**Chlorocebus sabaeus PDLIM4, PDZ and LIM domain 4 [A0A0D9RMZ2]**

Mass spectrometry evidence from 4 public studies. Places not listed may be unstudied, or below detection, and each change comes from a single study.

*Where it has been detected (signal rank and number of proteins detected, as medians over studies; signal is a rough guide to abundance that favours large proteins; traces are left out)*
- COS-7 cells | rank 2200 of 7900 (1 study)
- Vero E6 cells | rank 2400 of 6100 (1 study)
- Vero E6 cells (Chlorocebus sabaeus with Severe acute respiratory syndrome coronavirus 2) | rank 2300 of 4400 (3 studies, 1700 to 2800)

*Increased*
- SARS-CoV-2 infection (24 h) vs mock [Vero E6 African green monkey kidney cells]: 1.3-fold (n=3)